## Sus scrofa receptor protein-tyrosine kinase (CSF1R)

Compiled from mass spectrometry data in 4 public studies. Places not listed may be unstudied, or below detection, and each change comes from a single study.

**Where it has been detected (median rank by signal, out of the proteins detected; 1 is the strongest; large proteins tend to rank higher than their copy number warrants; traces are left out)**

- cerebrospinal fluid: no. 140 of 740 (1 study)
- blood plasma: no. 360 of 1000 (1 study)
- lung: no. 2600 of 6100 (1 study)

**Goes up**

- 360 days vs 60 days of age [backfat of Ningxiang barrow pigs]: 1.7-fold (n=3)